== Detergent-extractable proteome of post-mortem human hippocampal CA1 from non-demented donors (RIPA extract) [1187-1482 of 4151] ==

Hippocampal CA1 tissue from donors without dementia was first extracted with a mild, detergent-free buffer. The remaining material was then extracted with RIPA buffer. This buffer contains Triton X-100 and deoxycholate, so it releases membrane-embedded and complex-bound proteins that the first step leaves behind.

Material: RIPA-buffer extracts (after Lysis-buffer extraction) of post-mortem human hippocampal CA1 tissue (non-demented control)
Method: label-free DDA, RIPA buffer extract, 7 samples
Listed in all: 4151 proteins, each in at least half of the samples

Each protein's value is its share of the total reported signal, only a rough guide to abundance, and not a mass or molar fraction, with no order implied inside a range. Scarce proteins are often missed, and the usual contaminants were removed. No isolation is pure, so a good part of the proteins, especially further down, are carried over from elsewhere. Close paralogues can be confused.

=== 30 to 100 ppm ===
A1BG (Alpha-1B-glycoprotein) [P04217]
ABHD10 (Palmitoyl-protein thioesterase ABHD10, mitochondrial) [Q9NUJ1]
ACAA2 (3-ketoacyl-CoA thiolase, mitochondrial) [P42765]
ACBD7 (Acyl-CoA-binding domain-containing protein 7) [Q8N6N7]
ADAM10 (Disintegrin and metalloproteinase domain-containing protein 10) [O14672]
ADAM9 (Disintegrin and metalloproteinase domain-containing protein 9) [Q13443]
ADH5 (Alcohol dehydrogenase class-3) [P11766]
AGT (Angiotensinogen) [P01019]
ALDH4A1 (Delta-1-pyrroline-5-carboxylate dehydrogenase, mitochondrial) [P30038]
ALDH6A1 (Methylmalonate-semialdehyde/malonate-semialdehyde dehydrogenase [acylating], mitochondrial) [Q02252]
AMPD2 (AMP deaminase 2) [Q01433]
ANK3 (Ankyrin-3) [Q12955]
ANXA11 (Annexin A11) [P50995]
ANXA2 (Annexin A2) [P07355]
ANXA4 (Annexin A4) [P09525]
APLP1 (Amyloid beta precursor like protein 1) [P51693]
ARHGEF2 (Rho guanine nucleotide exchange factor 2) [Q92974]
ARL3 (ADP-ribosylation factor-like protein 3) [P36405]
ARPC5L (Actin-related protein 2/3 complex subunit 5-like protein) [Q9BPX5]
ARPP19 (cAMP-regulated phosphoprotein 19) [P56211]
ARR3 (Arrestin-C) [P36575]
ATP6AP1 (V-type proton ATPase subunit S1) [Q15904]
ATP6V1F (V-type proton ATPase subunit F) [Q16864]
BCAM (Basal cell adhesion molecule) [P50895]
BCAP29 (B-cell receptor-associated protein 29) [Q9UHQ4]
BCAS2 (Pre-mRNA-splicing factor SPF27) [O75934]
BFSP1 (Filensin) [Q12934]
BLMH (Bleomycin hydrolase) [Q13867]
BPGM (Bisphosphoglycerate mutase) [P07738]
BRSK1 (Serine/threonine-protein kinase BRSK1) [Q8TDC3]
BTN3A3 (Butyrophilin subfamily 3 member A3) [O00478]
C1orf198 (Uncharacterized protein C1orf198) [Q9H425]
C1QC (Complement C1q subcomponent subunit C) [P02747]
C2CD2L (Phospholipid transfer protein C2CD2L) [O14523]
CA5B (Carbonic anhydrase 5B, mitochondrial) [Q9Y2D0]
CAMSAP2 (Calmodulin-regulated spectrin-associated protein 2) [Q08AD1]
CAPNS1 (Calpain small subunit 1) [P04632]
CARHSP1 (Calcium-regulated heat-stable protein 1) [Q9Y2V2]
CARS1 (Cysteine--tRNA ligase, cytoplasmic) [P49589]
CAVIN1 (Caveolae-associated protein 1) [Q6NZI2]
CCDC90B (Coiled-coil domain-containing protein 90B, mitochondrial) [Q9GZT6]
CD200 (OX-2 membrane glycoprotein) [P41217]
CHMP4A (Charged multivesicular body protein 4a) [Q9BY43]
CLINT1 (Clathrin interactor 1) [Q14677]
CNDP1 (Beta-Ala-His dipeptidase) [Q96KN2]
CNPY2 (Protein canopy homolog 2) [Q9Y2B0]
CNRIP1 (CB1 cannabinoid receptor-interacting protein 1) [Q96F85]
COPS9 (COP9 signalosome complex subunit 9) [Q8WXC6]
CORO1A (Coronin-1A) [P31146]
CPNE6 (Copine-6) [O95741]
CPT1A (Carnitine O-palmitoyltransferase 1, liver isoform) [P50416]
CRKL (Crk-like protein) [P46109]
CRYL1 (Lambda-crystallin homolog) [Q9Y2S2]
CST3 (Cystatin-C) [P01034]
CSTB (Cystatin-B) [P04080]
CTBP1 (C-terminal-binding protein 1) [Q13363]
CTNND1 (Catenin delta-1) [O60716]
CTNND2 (Catenin delta-2) [Q9UQB3]
CUTA (Protein CutA) [O60888]
CYB5R2 (NADH-cytochrome b5 reductase 2) [Q6BCY4]
DARS1 (Aspartate--tRNA ligase, cytoplasmic) [P14868]
DAZAP1 (DAZ-associated protein 1) [Q96EP5]
DCTN3 (Dynactin subunit 3) [O75935]
DDX3X (ATP-dependent RNA helicase DDX3X) [O00571]
DDX5 (Probable ATP-dependent RNA helicase DDX5) [P17844]
DLG1 (Disks large homolog 1) [Q12959]
DLG4 (Disks large homolog 4) [P78352]
DLGAP4 (Disks large-associated protein 4) [Q9Y2H0]
DMD (Dystrophin) [P11532]
DNAJC19 (Mitochondrial import inner membrane translocase subunit TIM14) [Q96DA6]
DYNC1I2 (Cytoplasmic dynein 1 intermediate chain 2) [Q13409]
DYNC1LI1 (Cytoplasmic dynein 1 light intermediate chain 1) [Q9Y6G9]
DYNLL1 (Dynein light chain 1, cytoplasmic) [P63167]
DYNLRB1 (Dynein light chain roadblock-type 1) [Q9NP97]
EFTUD2 (116 kDa U5 small nuclear ribonucleoprotein component) [Q15029]
EMILIN1 (EMILIN-1) [Q9Y6C2]
EPHB2 (Ephrin type-B receptor 2) [P29323]
ERC2 (ERC protein 2) [O15083]
ERGIC1 (Endoplasmic reticulum-Golgi intermediate compartment protein 1) [Q969X5]
ERH (Enhancer of rudimentary homolog) [P84090]
ESD (S-formylglutathione hydrolase) [P10768]
EXOG (Nuclease EXOG, mitochondrial) [Q9Y2C4]
FAIM2 (Protein lifeguard 2) [Q9BWQ8]
FAM107B (Protein FAM107B) [Q9H098]
FAM169A (Soluble lamin-associated protein of 75 kDa) [Q9Y6X4]
FAM177A1 (Protein FAM177A1) [Q8N128]
FARSA (Phenylalanine--tRNA ligase alpha subunit) [Q9Y285]
FARSB (Phenylalanine--tRNA ligase beta subunit) [Q9NSD9]
FBN1 (Fibrillin-1) [P35555]
FCGBP (IgGFc-binding protein) [Q9Y6R7]
FLNC (Filamin-C) [Q14315]
FMN1 (Formin-1) [Q68DA7]
FMN2 (Formin-2) [Q9NZ56]
FOLH1 (Glutamate carboxypeptidase 2) [Q04609]
GABBR2 (Gamma-aminobutyric acid type B receptor subunit 2) [O75899]
GET3 (ATPase GET3) [O43681]
GGCT (Gamma-glutamylcyclotransferase) [O75223]
GMDS (GDP-mannose 4,6 dehydratase) [O60547]
GMPR (GMP reductase 1) [P36959]
GNAI2 (Guanine nucleotide-binding protein G(i) subunit alpha-2) [P04899]
GNPDA2 (Glucosamine-6-phosphate deaminase 2) [Q8TDQ7]
GPR158 (Metabotropic glycine receptor) [Q5T848]
GRIA2 (Glutamate receptor 2) [P42262]
GRK1 (Rhodopsin kinase GRK1) [Q15835]
GSKIP (GSK3B-interacting protein) [Q9P0R6]
H2BC18 (Histone H2B type 2-F) [Q5QNW6]
HCFC1 (Host cell factor 1) [P51610]
HCLS1 (Hematopoietic lineage cell-specific protein) [P14317]
HDDC3 (Guanosine-3',5'-bis(diphosphate) 3'-pyrophosphohydrolase MESH1) [Q8N4P3]
HDHD2 (Haloacid dehalogenase-like hydrolase domain-containing protein 2) [Q9H0R4]
HGS (Hepatocyte growth factor-regulated tyrosine kinase substrate) [O14964]
HIBADH (3-hydroxyisobutyrate dehydrogenase, mitochondrial) [P31937]
HLA-DRB1 (HLA class II histocompatibility antigen, DRB1 beta chain) [P01911]
HNRNPA3 (Heterogeneous nuclear ribonucleoprotein A3) [P51991]
HNRNPAB (Heterogeneous nuclear ribonucleoprotein A/B) [Q99729]
HNRNPF (Heterogeneous nuclear ribonucleoprotein F) [P52597]
HNRNPR (Heterogeneous nuclear ribonucleoprotein R) [O43390]
HOPX (Homeodomain-only protein) [Q9BPY8]
HP1BP3 (Heterochromatin protein 1-binding protein 3) [Q5SSJ5]
HSD17B12 (Very-long-chain 3-oxoacyl-CoA reductase) [Q53GQ0]
ICAM1 (Intercellular adhesion molecule 1) [P05362]
IGSF21 (Immunoglobulin superfamily member 21) [Q96ID5]
INPP5A (Inositol polyphosphate-5-phosphatase A) [Q14642]
IPO5 (Importin-5) [O00410]
ITIH4 (Inter-alpha-trypsin inhibitor heavy chain H4) [Q14624]
ITSN1 (Intersectin-1) [Q15811]
JPT1 (Jupiter microtubule associated homolog 1) [Q9UK76]
KIAA1191 (Putative monooxygenase p33MONOX) [Q96A73]
LIN7C (Protein lin-7 homolog C) [Q9NUP9]
LMO7 (LIM domain only protein 7) [Q8WWI1]
LMOD1 (Leiomodin-1) [P29536]
MACF1 (Microtubule-actin cross-linking factor 1, isoforms 1/2/3/4/5) [Q9UPN3]
MAN2B1 (Lysosomal alpha-mannosidase) [O00754]
MAP2K1 (Dual specificity mitogen-activated protein kinase kinase 1) [Q02750]
MAP6D1 (MAP6 domain-containing protein 1) [Q9H9H5]
MAT2A (S-adenosylmethionine synthase isoform type-2) [P31153]
MCCC2 (Methylcrotonoyl-CoA carboxylase beta chain, mitochondrial) [Q9HCC0]
MIA3 (Transport and Golgi organization protein 1 homolog) [Q5JRA6]
MPP2 (MAGUK p55 subfamily member 2) [Q14168]
MPST (3-mercaptopyruvate sulfurtransferase) [P25325]
MRPL12 (Large ribosomal subunit protein bL12m) [P52815]
MT-ATP8 (ATP synthase F(0) complex subunit 8) [P03928]
MT1F (Metallothionein-1F) [P04733]
MT1X (Metallothionein-1X) [P80297]
MTHFD1 (C-1-tetrahydrofolate synthase, cytoplasmic) [P11586]
MTURN (Maturin) [Q8N3F0]
MXRA7 (Matrix-remodeling-associated protein 7) [P84157]
NAP1L4 (Nucleosome assembly protein 1-like 4) [Q99733]
NCDN (Neurochondrin) [Q9UBB6]
NDRG1 (Protein NDRG1) [Q92597]
NDRG4 (Protein NDRG4) [Q9ULP0]
NDUFA12 (NADH dehydrogenase [ubiquinone] 1 alpha subcomplex subunit 12) [Q9UI09]
NDUFA6 (NADH dehydrogenase [ubiquinone] 1 alpha subcomplex subunit 6) [P56556]
NDUFAF4 (NADH dehydrogenase [ubiquinone] 1 alpha subcomplex assembly factor 4) [Q9P032]
NDUFB1 (NADH dehydrogenase [ubiquinone] 1 beta subcomplex subunit 1) [O75438]
NDUFB10 (NADH dehydrogenase [ubiquinone] 1 beta subcomplex subunit 10) [O96000]
NDUFB5 (NADH dehydrogenase [ubiquinone] 1 beta subcomplex subunit 5, mitochondrial) [O43674]
NDUFB8 (NADH dehydrogenase [ubiquinone] 1 beta subcomplex subunit 8, mitochondrial) [O95169]
NDUFC2 (NADH dehydrogenase [ubiquinone] 1 subunit C2) [O95298]
NDUFS5 (NADH dehydrogenase [ubiquinone] iron-sulfur protein 5) [O43920]
NDUFS8 (NADH dehydrogenase [ubiquinone] iron-sulfur protein 8, mitochondrial) [O00217]
NECTIN2 (Nectin-2) [Q92692]
NINJ2 (Ninjurin-2) [Q9NZG7]
NIPSNAP2 (Protein NipSnap homolog 2) [O75323]
NIT1 (Deaminated glutathione amidase) [Q86X76]
NIT2 (Omega-amidase NIT2) [Q9NQR4]
NOL3 (Nucleolar protein 3) [O60936]
NRXN1 (Neurexin-1) [Q9ULB1]
NRXN3 (Neurexin-3) [Q9Y4C0]
NUDT5 (ADP-sugar pyrophosphatase) [Q9UKK9]
OGDHL (2-oxoglutarate dehydrogenase-like, mitochondrial) [Q9ULD0]
OPA1 (Dynamin-like GTPase OPA1, mitochondrial) [O60313]
OPTN (Optineurin) [Q96CV9]
PABPN1 (Polyadenylate-binding protein 2) [Q86U42]
PACS1 (Phosphofurin acidic cluster sorting protein 1) [Q6VY07]
PACSIN3 (Protein kinase C and casein kinase substrate in neurons protein 3) [Q9UKS6]
PAM16 (Mitochondrial import inner membrane translocase subunit TIM16) [Q9Y3D7]
PCNP (PEST proteolytic signal-containing nuclear protein) [Q8WW12]
PCP4 (Calmodulin regulator protein PCP4) [P48539]
PDLIM3 (PDZ and LIM domain protein 3) [Q53GG5]
PDLIM4 (PDZ and LIM domain protein 4) [P50479]
PFDN6 (Prefoldin subunit 6) [O15212]
PFN1 (Profilin-1) [P07737]
PGAM2 (Phosphoglycerate mutase 2) [P15259]
PGAM5 (Serine/threonine-protein phosphatase PGAM5, mitochondrial) [Q96HS1]
PHAX (Phosphorylated adapter RNA export protein) [Q9H814]
PHPT1 (14 kDa phosphohistidine phosphatase) [Q9NRX4]
PHYHIPL (Phytanoyl-CoA hydroxylase-interacting protein-like) [Q96FC7]
PICALM (Phosphatidylinositol-binding clathrin assembly protein) [Q13492]
PIGK (GPI-anchor transamidase) [Q92643]
PLCB1 (1-phosphatidylinositol 4,5-bisphosphate phosphodiesterase beta-1) [Q9NQ66]
PLG (Plasminogen) [P00747]
PLGRKT (Plasminogen receptor (KT)) [Q9HBL7]
PMPCA (Mitochondrial-processing peptidase subunit alpha) [Q10713]
PNPO (Pyridoxine-5'-phosphate oxidase) [Q9NVS9]
PPA1 (Inorganic pyrophosphatase) [Q15181]
PPIF (Peptidyl-prolyl cis-trans isomerase F, mitochondrial) [P30405]
PPM1H (Protein phosphatase 1H) [Q9ULR3]
PPP1R9A (Neurabin-1) [Q9ULJ8]
PPP3CB (Serine/threonine-protein phosphatase 2B catalytic subunit beta isoform) [P16298]
PPP5C (Serine/threonine-protein phosphatase 5) [P53041]
PRCP (Lysosomal Pro-X carboxypeptidase) [P42785]
PRPF8 (Pre-mRNA-processing-splicing factor 8) [Q6P2Q9]
PRPSAP2 (Phosphoribosyl pyrophosphate synthase-associated protein 2) [O60256]
PRRT3 (Proline-rich transmembrane protein 3) [Q5FWE3]
PSMB8 (Proteasome subunit beta type-8) [P28062]
PSMB9 (Proteasome subunit beta type-9) [P28065]
PSMD10 (26S proteasome non-ATPase regulatory subunit 10) [O75832]
PSMD7 (26S proteasome non-ATPase regulatory subunit 7) [P51665]
PSME2 (Proteasome activator complex subunit 2) [Q9UL46]
PTER (N-acetyltaurine hydrolase) [Q96BW5]
PTGES3 (Prostaglandin E synthase 3) [Q15185]
PTGFRN (Prostaglandin F2 receptor negative regulator) [Q9P2B2]
PTK2B (Protein-tyrosine kinase 2-beta) [Q14289]
PTPRM (Receptor-type tyrosine-protein phosphatase mu) [P28827]
PYM1 (Partner of Y14 and mago) [Q9BRP8]
QARS1 (Glutamine--tRNA ligase) [P47897]
QPRT (Nicotinate-nucleotide pyrophosphorylase [carboxylating]) [Q15274]
RAB1A (Ras-related protein Rab-1A) [P62820]
RABAC1 (Prenylated Rab acceptor protein 1) [Q9UI14]
RABL6 (Rab-like protein 6) [Q3YEC7]
RAD23A (UV excision repair protein RAD23 homolog A) [P54725]
RANBP1 (Ran-specific GTPase-activating protein) [P43487]
RAP1GDS1 (Rap1 GTPase-GDP dissociation stimulator 1) [P52306]
RCN2 (Reticulocalbin-2) [Q14257]
RDH14 (Retinol dehydrogenase 14) [Q9HBH5]
REPS1 (RalBP1-associated Eps domain-containing protein 1) [Q96D71]
RGS9BP (Regulator of G-protein signaling 9-binding protein) [Q6ZS82]
RMDN3 (Regulator of microtubule dynamics protein 3) [Q96TC7]
RPE65 (Retinoid isomerohydrolase) [Q16518]
RPL10 (Large ribosomal subunit protein uL16) [P27635]
RPL26 (Large ribosomal subunit protein uL24) [P61254]
RPL3 (Large ribosomal subunit protein uL3) [P39023]
RPL4 (Large ribosomal subunit protein uL4) [P36578]
RPLP1 (Large ribosomal subunit protein P1) [P05386]
RPSA (Small ribosomal subunit protein uS2) [P08865]
RS1 (Retinoschisin) [O15537]
S100A16 (Protein S100-A16) [Q96FQ6]
SARS1 (Serine--tRNA ligase, cytoplasmic) [P49591]
SCOC (Short coiled-coil protein) [Q9UIL1]
SEC62 (Translocation protein SEC62) [Q99442]
SEPTIN4 (Septin-4) [O43236]
SEZ6L (Seizure 6-like protein) [Q9BYH1]
SEZ6L2 (Seizure 6-like protein 2) [Q6UXD5]
SFXN1 (Sideroflexin-1) [Q9H9B4]
SGTA (Small glutamine-rich tetratricopeptide repeat-containing protein alpha) [O43765]
SHMT2 (Serine hydroxymethyltransferase, mitochondrial) [P34897]
SLC25A4 (ADP/ATP translocase 1) [P12235]
SLC2A3 (Solute carrier family 2, facilitated glucose transporter member 3) [P11169]
SLC39A10 (Zinc transporter ZIP10) [Q9ULF5]
SLC4A4 (Electrogenic sodium bicarbonate cotransporter 1) [Q9Y6R1]
SLC7A14 (Solute carrier family 7 member 14) [Q8TBB6]
SLC7A8 (Large neutral amino acids transporter small subunit 2) [Q9UHI5]
SMARCC2 (SWI/SNF complex subunit SMARCC2) [Q8TAQ2]
SNPH (Syntaphilin) [O15079]
SNRPA (U1 small nuclear ribonucleoprotein A) [P09012]
SNRPA1 (U2 small nuclear ribonucleoprotein A') [P09661]
SNRPD2 (Small nuclear ribonucleoprotein Sm D2) [P62316]
SNX12 (Sorting nexin-12) [Q9UMY4]
SORT1 (Sortilin) [Q99523]
SPARCL1 (SPARC-like protein 1) [Q14515]
STMN3 (Stathmin-3) [Q9NZ72]
STX3 (Syntaxin-3) [Q13277]
SUMO2 (Small ubiquitin-related modifier 2) [P61956]
SYNGAP1 (Ras/Rap GTPase-activating protein SynGAP) [Q96PV0]
SYVN1 (E3 ubiquitin-protein ligase synoviolin) [Q86TM6]
TACC1 (Transforming acidic coiled-coil-containing protein 1) [O75410]
TCOF1 (Treacle protein) [Q13428]
TMEM201 (Transmembrane protein 201) [Q5SNT2]
TMX1 (Thioredoxin-related transmembrane protein 1) [Q9H3N1]
TNKS1BP1 (182 kDa tankyrase-1-binding protein) [Q9C0C2]
TOLLIP (Toll-interacting protein) [Q9H0E2]
TOM1 (Target of Myb1 membrane trafficking protein) [O60784]
TPP1 (Tripeptidyl-peptidase 1) [O14773]
TPT1 (Translationally-controlled tumor protein) [P13693]
TRIM2 (Tripartite motif-containing protein 2) [Q9C040]
TSC22D3 (TSC22 domain family protein 3) [Q99576]
TST (Thiosulfate sulfurtransferase) [Q16762]
TUBB (Tubulin beta chain) [P07437]
TUBB3 (Tubulin beta-3 chain) [Q13509]
TUBB6 (Tubulin beta-6 chain) [Q9BUF5]
TUFM (Elongation factor Tu, mitochondrial) [P49411]
TXNDC12 (Thioredoxin domain-containing protein 12) [O95881]
TXNRD1 (Thioredoxin reductase 1, cytoplasmic) [Q16881]
UBA2 (SUMO-activating enzyme subunit 2) [Q9UBT2]
UBAP2L (Ubiquitin-associated protein 2-like) [Q14157]
UBE2V1 (Ubiquitin-conjugating enzyme E2 variant 1) [Q13404]
UGGT1 (UDP-glucose:glycoprotein glucosyltransferase 1) [Q9NYU2]
VBP1 (Prefoldin subunit 3) [P61758]
VDAC3 (Non-selective voltage-gated ion channel VDAC3) [Q9Y277]
VPS26B (Vacuolar protein sorting-associated protein 26B) [Q4G0F5]
VPS4A (Vacuolar protein sorting-associated protein 4A) [Q9UN37]
VTA1 (Vacuolar protein sorting-associated protein VTA1 homolog) [Q9NP79]
WASF3 (Actin-binding protein WASF3) [Q9UPY6]
WBP2 (WW domain-binding protein 2) [Q969T9]
ZC2HC1A (Zinc finger C2HC domain-containing protein 1A) [Q96GY0]